# REF/SRPP-like protein At1g67360 (At1g67360), Arabidopsis thaliana

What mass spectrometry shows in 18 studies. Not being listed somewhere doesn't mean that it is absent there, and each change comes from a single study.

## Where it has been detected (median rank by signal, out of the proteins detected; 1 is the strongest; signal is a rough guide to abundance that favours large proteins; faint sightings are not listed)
- leaf  rank 1300 of 2100 (2 studies, 1100 to 1500)
- mature pollen  rank 1900 of 3700 (1 study)
- whole plant  rank 2600 of 6500 (3 studies, 2400 to 4100)
- root  rank 3100 of 6600 (3 studies, 2600 to 3300)
- leaf epidermis  rank 2400 of 3700 (1 study)
- leaf epidermis (Arabidopsis thaliana with Fusarium graminearum)  rank 2400 of 3600 (1 study)
- cell suspension culture  rank 2900 of 4800 (1 study)
- seed  rank 5300 of 7800 (1 study)

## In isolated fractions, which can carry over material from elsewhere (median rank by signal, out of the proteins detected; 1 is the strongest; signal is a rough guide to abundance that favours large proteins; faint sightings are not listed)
- leaf, lipid droplets  rank 14 of 140 (1 study)

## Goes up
- pNHP1 line vs wild type [leaves of 28-day-old Arabidopsis thaliana plants]: 1.6× (n=3)
- pNHP2 line vs wild type [leaves of 28-day-old Arabidopsis thaliana plants]: 1.6× (n=3)
- gnat7 knockout vs wild type [rosette leaves of 7-week-old Arabidopsis thaliana Col-0 plants grown in short days]: 1.6× (n=4)
- 300 mM mannitol vs control, 24 h [roots of Arabidopsis thaliana Col-0 seedlings]: 2.5× (n=4)
- imbibed (48 h) vs after-ripened seeds, monosomal fraction [seeds of Arabidopsis thaliana accession Col-0]: 6.6× (n=3)
- snap33-1 mutant vs wild type [12-day-old Arabidopsis thaliana seedlings]: 1.8× (n=3)
- light-grown vs dark-grown [Arabidopsis thaliana cell suspension cultures]: 2.1× (n=4)
- nitrogen starvation vs control with nitrogen [Arabidopsis thaliana Col-0 plants]: 2.5× (n=4)
- nitrogen starvation vs control with nitrogen, in atg5 knockout [Arabidopsis thaliana plants]: 47× (n=4)
- nitrogen starvation vs control with nitrogen, in atg7 knockout [Arabidopsis thaliana plants]: 4× (n=4)
- nitrogen starvation vs control with nitrogen, in atg8 nine-gene mutant [Arabidopsis thaliana plants]: 3.3× (n=4)

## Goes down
- 10 mM KNO3 vs 1 mM KNO3, in Col-0 wild type [roots of 11-day-old Arabidopsis thaliana seedlings]: 3.5× (n=4)
- 10 mM KNO3 vs 1 mM KNO3, in anac mutant [roots of 11-day-old Arabidopsis thaliana seedlings]: 3.2× (n=3)
- Cvi-0 vs Col-0, imbibed seeds, monosomal fraction [seeds of Arabidopsis thaliana accession Cvi-0 vs seeds of Arabidopsis thaliana accession Col-0]: 5.1× (n=3)
- Cvi-0 vs Col-0, imbibed seeds, polysomal fraction [seeds of Arabidopsis thaliana accession Cvi-0 vs seeds of Arabidopsis thaliana accession Col-0]: 11× (n=3)
- 48 h phosphate resupply vs continued phosphate starvation [shoots of Arabidopsis thaliana seedlings]: 5.3× (n=4)